FBLN1 (Fibulin-1) in Canis lupus

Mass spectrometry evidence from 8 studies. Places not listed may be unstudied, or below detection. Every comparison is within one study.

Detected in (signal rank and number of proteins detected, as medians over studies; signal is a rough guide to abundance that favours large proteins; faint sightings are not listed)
- cerebrospinal fluid — rank 33 of 1000 (1 study)
- mammary tumor — rank 150 of 2000 (1 study)
- endothelial colony-forming cells — rank 2900 of 7200 (1 study)

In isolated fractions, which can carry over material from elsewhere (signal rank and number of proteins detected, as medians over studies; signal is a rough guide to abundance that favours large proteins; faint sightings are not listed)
- cerebrospinal fluid, SEC fraction 4 — rank 14 of 1100 (1 study)
- cerebrospinal fluid, SEC fraction 5 — rank 19 of 1200 (1 study)
- cerebrospinal fluid, extracellular vesicles — rank 16 of 670 (2 studies, 11 to 21)
- cerebrospinal fluid, depleted of abundant proteins — rank 26 of 1100 (1 study)
- adipose-derived mesenchymal stem cells, culture medium — rank 81 of 580 (2 studies, 80 to 82)
- MDCK cells, extracellular vesicles — rank 200 of 780 (1 study)

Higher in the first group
- serum of domestic dogs | complicated babesiosis vs healthy | 1.8-fold (n=14)

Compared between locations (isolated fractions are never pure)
- pooled cerebrospinal fluid from dogs | SEC fraction 3 vs SEC fraction 4 | 2.2-fold lower (n=3)